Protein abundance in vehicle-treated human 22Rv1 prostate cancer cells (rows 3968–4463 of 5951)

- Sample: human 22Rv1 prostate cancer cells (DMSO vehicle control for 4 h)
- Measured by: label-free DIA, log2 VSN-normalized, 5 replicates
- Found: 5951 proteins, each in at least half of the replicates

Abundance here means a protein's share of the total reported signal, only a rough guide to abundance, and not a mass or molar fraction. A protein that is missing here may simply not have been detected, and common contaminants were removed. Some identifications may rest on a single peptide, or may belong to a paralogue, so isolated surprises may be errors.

3968. ME1 | 27 ppm
3969. C6orf120 | 27 ppm
3970. THOC7 | 27 ppm
3971. SWAP70 | 27 ppm
3972. RIMOC1 | 27 ppm
3973. TMEM184C | 27 ppm
3974. MED6 | 27 ppm
3975. CADPS2 | 27 ppm
3976. SPECC1L | 27 ppm
3977. MED17 | 27 ppm
3978. ZFHX3 | 27 ppm
3979. HPF1 | 27 ppm
3980. UBL7 | 27 ppm
3981. ERC1 | 27 ppm
3982. TRAPPC12 | 27 ppm
3983. ERVK3-1 | 27 ppm
3984. ETHE1 | 27 ppm
3985. FN3KRP | 27 ppm
3986. AP1G2 | 27 ppm
3987. HERC2 | 27 ppm
3988. TCEAL4 | 27 ppm
3989. DCAF11 | 27 ppm
3990. STX4 | 27 ppm
3991. MED18 | 27 ppm
3992. CTDSP1 | 27 ppm
3993. CXorf38 | 27 ppm
3994. CCNH | 27 ppm
3995. GPR89A/GPR89B | 27 ppm
3996. CHD8 | 27 ppm
3997. HOMER2 | 27 ppm
3998. BABAM1 | 27 ppm
3999. CCNB2 | 27 ppm
4000. NFKBIB | 27 ppm
4001. APOBEC3B | 27 ppm
4002. ANKRD40 | 27 ppm
4003. TIMM17A | 27 ppm
4004. RNGTT | 26 ppm
4005. KLHL42 | 26 ppm
4006. SIL1 | 26 ppm
4007. DIAPH2 | 26 ppm
4008. TMEM161B | 26 ppm
4009. PLBD2 | 26 ppm
4010. TFAP2A/TFAP2B | 26 ppm
4011. DDX59 | 26 ppm
4012. POMGNT2 | 26 ppm
4013. BUD13 | 26 ppm
4014. PHF14 | 26 ppm
4015. SMDT1 | 26 ppm
4016. CD151 | 26 ppm
4017. FNTB | 26 ppm
4018. ADH7 | 26 ppm
4019. ZDHHC21 | 26 ppm
4020. PTPN6 | 26 ppm
4021. TTI1 | 26 ppm
4022. CREBBP | 26 ppm
4023. RRAS2 | 26 ppm
4024. FTH1 | 26 ppm
4025. ZNF346 | 26 ppm
4026. APH1A | 26 ppm
4027. EGLN1 | 26 ppm
4028. FIGNL1 | 26 ppm
4029. SCOC | 26 ppm
4030. ROMO1 | 26 ppm
4031. SCAMP2 | 26 ppm
4032. SMAD5 | 26 ppm
4033. UPF2 | 26 ppm
4034. GALNT7 | 26 ppm
4035. NOL12 | 26 ppm
4036. TSPYL2 | 26 ppm
4037. NMNAT1 | 26 ppm
4038. RBM5 | 26 ppm
4039. GTF2E2 | 26 ppm
4040. MED12 | 26 ppm
4041. CAMK2G | 26 ppm
4042. ZNF593 | 26 ppm
4043. RTKN | 26 ppm
4044. PEX6 | 26 ppm
4045. SPC25 | 26 ppm
4046. MTMR6 | 26 ppm
4047. MOCS2 | 26 ppm
4048. GPN3 | 26 ppm
4049. METTL17 | 26 ppm
4050. TXNDC16 | 26 ppm
4051. TRMT10A | 26 ppm
4052. CGREF1 | 26 ppm
4053. SIAE | 26 ppm
4054. POLR3B | 26 ppm
4055. EEF1AKMT4 | 26 ppm
4056. IGFBP3 | 26 ppm
4057. KEAP1 | 26 ppm
4058. MCU | 26 ppm
4059. WIPI1 | 26 ppm
4060. ORC4 | 26 ppm
4061. HAUS4 | 26 ppm
4062. SPNS1 | 26 ppm
4063. MPI | 26 ppm
4064. CHD7 | 26 ppm
4065. RNASEH2B | 26 ppm
4066. PRMT6 | 26 ppm
4067. CPPED1 | 26 ppm
4068. POM121 | 26 ppm
4069. PPP2R5A | 26 ppm
4070. PLEKHA7 | 26 ppm
4071. RNF220 | 26 ppm
4072. THTPA | 26 ppm
4073. DIAPH3 | 26 ppm
4074. CRELD2 | 26 ppm
4075. NUDT3 | 26 ppm
4076. CFAP298 | 26 ppm
4077. SLC25A19 | 26 ppm
4078. GSTM3 | 26 ppm
4079. MIS18A | 25 ppm
4080. FN3K | 25 ppm
4081. INTS5 | 25 ppm
4082. UBAP1 | 25 ppm
4083. CHTF18 | 25 ppm
4084. VIPAS39 | 25 ppm
4085. RABAC1 | 25 ppm
4086. SLC4A1AP | 25 ppm
4087. COX7A2L | 25 ppm
4088. SCO1 | 25 ppm
4089. NBEAL2 | 25 ppm
4090. ADIRF | 25 ppm
4091. DNAJB6 | 25 ppm
4092. PNKD | 25 ppm
4093. CAB39 | 25 ppm
4094. DDX11L8 | 25 ppm
4095. DENND4C | 25 ppm
4096. PRKAR2B | 25 ppm
4097. PRUNE1 | 25 ppm
4098. STX17 | 25 ppm
4099. MRPS10 | 25 ppm
4100. CBL | 25 ppm
4101. ENSA | 25 ppm
4102. ANKRD52 | 25 ppm
4103. NAA35 | 25 ppm
4104. ISCA1 | 25 ppm
4105. TAPT1 | 25 ppm
4106. AMDHD2 | 25 ppm
4107. MINPP1 | 25 ppm
4108. TDRD3 | 25 ppm
4109. KIF3A | 25 ppm
4110. CAMLG | 25 ppm
4111. VPS33B | 25 ppm
4112. SEL1L | 25 ppm
4113. NFXL1 | 25 ppm
4114. WDR73 | 25 ppm
4115. MTMR1 | 25 ppm
4116. UBIAD1 | 25 ppm
4117. SYVN1 | 25 ppm
4118. ITPRID2 | 25 ppm
4119. RFX1 | 25 ppm
4120. EXOC6 | 25 ppm
4121. ZFYVE16 | 25 ppm
4122. MT-ND1 | 25 ppm
4123. MEMO1 | 25 ppm
4124. NHERF2 | 25 ppm
4125. PHKG2 | 25 ppm
4126. ZC3H13 | 25 ppm
4127. MRPL42 | 25 ppm
4128. CDCP1 | 25 ppm
4129. LDOC1 | 25 ppm
4130. NOL3 | 25 ppm
4131. EPHA2 | 25 ppm
4132. IFT74 | 25 ppm
4133. PAXBP1 | 25 ppm
4134. PIP5K1A | 25 ppm
4135. ARFGEF1 | 25 ppm
4136. SDHAF2 | 25 ppm
4137. ERAP1 | 25 ppm
4138. WDR37 | 25 ppm
4139. PTPRF | 25 ppm
4140. GAL | 25 ppm
4141. NDUFA1 | 25 ppm
4142. TAP1 | 25 ppm
4143. INTS10 | 25 ppm
4144. ZHX2 | 25 ppm
4145. MSL1 | 25 ppm
4146. HSD11B2 | 25 ppm
4147. EXOC8 | 25 ppm
4148. GTF2A1 | 25 ppm
4149. PCID2 | 25 ppm
4150. CMTR1 | 25 ppm
4151. HECTD3 | 25 ppm
4152. CPLX1 | 25 ppm
4153. KIF14 | 25 ppm
4154. DGAT1 | 25 ppm
4155. TRMT11 | 25 ppm
4156. OTUD4 | 25 ppm
4157. LONP2 | 24 ppm
4158. USE1 | 24 ppm
4159. HDDC3 | 24 ppm
4160. NR2C2 | 24 ppm
4161. SIRT3 | 24 ppm
4162. SMAP1 | 24 ppm
4163. BCR | 24 ppm
4164. CHUK | 24 ppm
4165. PREB | 24 ppm
4166. HTATSF1 | 24 ppm
4167. SYTL1 | 24 ppm
4168. TSR3 | 24 ppm
4169. TRAPPC2/TRAPPC2B | 24 ppm
4170. NSRP1 | 24 ppm
4171. BRD3 | 24 ppm
4172. DDB2 | 24 ppm
4173. SCAF4 | 24 ppm
4174. BUB1B | 24 ppm
4175. RAB33A/RAB33B | 24 ppm
4176. BMI1/PCGF2 | 24 ppm
4177. EIF1 | 24 ppm
4178. SLMAP | 24 ppm
4179. EID2 | 24 ppm
4180. KIF23 | 24 ppm
4181. BLM | 24 ppm
4182. RUNDC1 | 24 ppm
4183. NADK2 | 24 ppm
4184. COX16 | 24 ppm
4185. WDFY1 | 24 ppm
4186. WASH6P | 24 ppm
4187. CDIPT | 24 ppm
4188. TUBA4A | 24 ppm
4189. TRMT1 | 24 ppm
4190. PCNT | 24 ppm
4191. ZC3H7A | 24 ppm
4192. ERCC2 | 24 ppm
4193. TAF6L | 24 ppm
4194. POLG | 24 ppm
4195. ZNF507 | 24 ppm
4196. MED31 | 24 ppm
4197. DDX19A | 24 ppm
4198. STAU2 | 24 ppm
4199. INTS4 | 24 ppm
4200. CDK16 | 24 ppm
4201. JAGN1 | 24 ppm
4202. BORCS6 | 24 ppm
4203. CTDP1 | 24 ppm
4204. GTF2H4 | 24 ppm
4205. EXOC2 | 24 ppm
4206. ZNF592 | 24 ppm
4207. RIOX2 | 24 ppm
4208. BORCS5 | 24 ppm
4209. LMBR1 | 24 ppm
4210. CHMP3 | 24 ppm
4211. VAV2 | 24 ppm
4212. NSMCE4A | 24 ppm
4213. PRPF18 | 24 ppm
4214. SNAP25 | 24 ppm
4215. AMFR | 24 ppm
4216. RBBP9 | 24 ppm
4217. OSBPL11 | 24 ppm
4218. PDK1 | 24 ppm
4219. SFXN4 | 24 ppm
4220. RAB9A | 24 ppm
4221. SLC50A1 | 24 ppm
4222. STXBP5 | 24 ppm
4223. TDP1 | 24 ppm
4224. PRPF38B | 24 ppm
4225. EMC9 | 24 ppm
4226. NOPCHAP1 | 24 ppm
4227. ATG16L1 | 24 ppm
4228. TRIT1 | 24 ppm
4229. TOP3B | 24 ppm
4230. LIN7A | 24 ppm
4231. TXNDC9 | 24 ppm
4232. ARHGAP35 | 24 ppm
4233. EPB41L1 | 24 ppm
4234. SRGAP2 | 24 ppm
4235. INTS6 | 24 ppm
4236. PRELID1 | 24 ppm
4237. BAG2 | 24 ppm
4238. SLC44A1 | 24 ppm
4239. ATF1 | 24 ppm
4240. TUBGCP6 | 23 ppm
4241. HERC4 | 23 ppm
4242. VTI1A | 23 ppm
4243. ACOT8 | 23 ppm
4244. IREB2 | 23 ppm
4245. DMAC1 | 23 ppm
4246. POLA2 | 23 ppm
4247. POLE2 | 23 ppm
4248. CENPS | 23 ppm
4249. PPIF | 23 ppm
4250. PARP2 | 23 ppm
4251. PRMT3 | 23 ppm
4252. AKTIP | 23 ppm
4253. BLOC1S6 | 23 ppm
4254. AAMP | 23 ppm
4255. TTF2 | 23 ppm
4256. WAC | 23 ppm
4257. CTU2 | 23 ppm
4258. PYCR3 | 23 ppm
4259. SMC5 | 23 ppm
4260. VPS33A | 23 ppm
4261. TRMT1L | 23 ppm
4262. NAGLU | 23 ppm
4263. UBE2G1 | 23 ppm
4264. R3HCC1 | 23 ppm
4265. TRMT5 | 23 ppm
4266. PDIA5 | 23 ppm
4267. COMMD9 | 23 ppm
4268. NABP2 | 23 ppm
4269. WDR13 | 23 ppm
4270. KCMF1 | 23 ppm
4271. GPATCH11 | 23 ppm
4272. COG1 | 23 ppm
4273. CZIB | 23 ppm
4274. VASP | 23 ppm
4275. NAA30 | 23 ppm
4276. FAM177A1 | 23 ppm
4277. PCYOX1L | 23 ppm
4278. INPP5K | 23 ppm
4279. RNF185 | 23 ppm
4280. VAC14 | 23 ppm
4281. MRM1 | 23 ppm
4282. GCA | 23 ppm
4283. NDUFB4 | 23 ppm
4284. ESRRA | 23 ppm
4285. DLG3 | 23 ppm
4286. MINDY3 | 23 ppm
4287. CD320 | 23 ppm
4288. CBLL1 | 23 ppm
4289. CTAG2 | 23 ppm
4290. CASP3 | 23 ppm
4291. PSMG3 | 23 ppm
4292. MTERF3 | 23 ppm
4293. RPF1 | 23 ppm
4294. ELP6 | 23 ppm
4295. TADA3 | 23 ppm
4296. CCDC126 | 23 ppm
4297. ANK3 | 23 ppm
4298. TFAP4 | 23 ppm
4299. STX16 | 23 ppm
4300. MAN1A2 | 23 ppm
4301. HMG20B | 22 ppm
4302. CROT | 22 ppm
4303. FADD | 22 ppm
4304. FBXO9 | 22 ppm
4305. SNX14 | 22 ppm
4306. OSBPL9 | 22 ppm
4307. RABGAP1 | 22 ppm
4308. ARID1B | 22 ppm
4309. MND1 | 22 ppm
4310. PAN2 | 22 ppm
4311. TJAP1 | 22 ppm
4312. TRMT13 | 22 ppm
4313. EGFR | 22 ppm
4314. RAB17 | 22 ppm
4315. SLC30A9 | 22 ppm
4316. DIP2A | 22 ppm
4317. DVL2 | 22 ppm
4318. TMEM41A | 22 ppm
4319. GOLGA7 | 22 ppm
4320. SNRPGP15/SNRPG | 22 ppm
4321. ANAPC5 | 22 ppm
4322. PICK1 | 22 ppm
4323. ARG2 | 22 ppm
4324. SRFBP1 | 22 ppm
4325. STK10 | 22 ppm
4326. ERBIN | 22 ppm
4327. SLC38A2 | 22 ppm
4328. CERS6 | 22 ppm
4329. ALG11 | 22 ppm
4330. MRS2 | 22 ppm
4331. EPS8L1 | 22 ppm
4332. FBXO6 | 22 ppm
4333. NGLY1 | 22 ppm
4334. CKAP2 | 22 ppm
4335. TASOR | 22 ppm
4336. PHF1 | 22 ppm
4337. PRCP | 22 ppm
4338. PRR36 | 22 ppm
4339. TNK1 | 22 ppm
4340. PURB | 22 ppm
4341. CTNNBIP1 | 22 ppm
4342. STX3 | 22 ppm
4343. LPCAT1 | 22 ppm
4344. SCRN2 | 22 ppm
4345. ORC3 | 22 ppm
4346. STK3 | 22 ppm
4347. WIPI2 | 22 ppm
4348. SPINT2 | 22 ppm
4349. CCNA2 | 22 ppm
4350. MTX3 | 22 ppm
4351. AFF4 | 22 ppm
4352. RGPD1/RGPD2 | 22 ppm
4353. TVP23B | 22 ppm
4354. PRKD2 | 22 ppm
4355. ATE1 | 22 ppm
4356. TLK2 | 22 ppm
4357. OSBPL2 | 22 ppm
4358. RAB27B | 22 ppm
4359. LHPP | 22 ppm
4360. SLC38A10 | 22 ppm
4361. SIN3B | 22 ppm
4362. RAD50 | 22 ppm
4363. RNASET2 | 22 ppm
4364. SLC25A15 | 22 ppm
4365. SLC33A1 | 22 ppm
4366. VCPIP1 | 22 ppm
4367. SMS | 22 ppm
4368. ME3 | 22 ppm
4369. OCIAD2 | 22 ppm
4370. CNOT11 | 22 ppm
4371. RAI1 | 22 ppm
4372. FYCO1 | 22 ppm
4373. ANXA1 | 22 ppm
4374. NUMB | 21 ppm
4375. ZBTB7A | 21 ppm
4376. HEATR5B | 21 ppm
4377. ING3 | 21 ppm
4378. ZFAND1 | 21 ppm
4379. TSC22D4 | 21 ppm
4380. KIF5C | 21 ppm
4381. MICOS10 | 21 ppm
4382. KANK2 | 21 ppm
4383. CCNT1 | 21 ppm
4384. RBMXL1 | 21 ppm
4385. SURF2 | 21 ppm
4386. RNF113A | 21 ppm
4387. SLAIN1 | 21 ppm
4388. MCRIP2 | 21 ppm
4389. PPIP5K2 | 21 ppm
4390. DAXX | 21 ppm
4391. AKT2 | 21 ppm
4392. CUTC | 21 ppm
4393. HUS1 | 21 ppm
4394. PRR3 | 21 ppm
4395. ZNF384 | 21 ppm
4396. PSMG4 | 21 ppm
4397. TRIM27 | 21 ppm
4398. GTPBP6 | 21 ppm
4399. HACD2 | 21 ppm
4400. FMR1 | 21 ppm
4401. PPIG | 21 ppm
4402. GUCY1B1 | 21 ppm
4403. PAPOLG | 21 ppm
4404. PDPK1/PDPK2P | 21 ppm
4405. MTR | 21 ppm
4406. UQCRH | 21 ppm
4407. COQ9 | 21 ppm
4408. NCK1 | 21 ppm
4409. PHF10 | 21 ppm
4410. ARID4B | 21 ppm
4411. UACA | 21 ppm
4412. UBE2F | 21 ppm
4413. SLC6A6 | 21 ppm
4414. TSSC4 | 21 ppm
4415. RMND5A | 21 ppm
4416. SOAT1 | 21 ppm
4417. PRKRA | 21 ppm
4418. EIF4EBP1 | 21 ppm
4419. MRPS11 | 21 ppm
4420. C9orf40 | 21 ppm
4421. MT-ND5 | 21 ppm
4422. BRD4 | 21 ppm
4423. PHF3 | 21 ppm
4424. TMCC3 | 21 ppm
4425. UCK1 | 21 ppm
4426. HGF | 21 ppm
4427. TDRKH | 21 ppm
4428. DCAF6 | 21 ppm
4429. PPOX | 21 ppm
4430. BNIP1 | 21 ppm
4431. GOLPH3 | 21 ppm
4432. BAD | 21 ppm
4433. CPSF4 | 21 ppm
4434. USP8 | 21 ppm
4435. YTHDF1 | 21 ppm
4436. HDHD2 | 21 ppm
4437. GOLGA1 | 21 ppm
4438. MED24 | 21 ppm
4439. MRPL51 | 21 ppm
4440. RAB3GAP1 | 21 ppm
4441. PPT2 | 21 ppm
4442. CENPM | 21 ppm
4443. RPP38 | 21 ppm
4444. CAAP1 | 21 ppm
4445. EP300 | 21 ppm
4446. SCFD2 | 21 ppm
4447. LMTK2 | 21 ppm
4448. SPDL1 | 21 ppm
4449. TNFRSF10A | 21 ppm
4450. DHX32 | 21 ppm
4451. FN1 | 21 ppm
4452. ARVCF | 21 ppm
4453. PACSIN1 | 21 ppm
4454. CCDC22 | 21 ppm
4455. COMMD6 | 21 ppm
4456. ATF7IP | 21 ppm
4457. PTBP3 | 21 ppm
4458. TBX3 | 21 ppm
4459. HIRA | 21 ppm
4460. SEZ6L2 | 21 ppm
4461. SAMD4B | 21 ppm
4462. CSNK1G3 | 21 ppm
4463. ORC6 | 21 ppm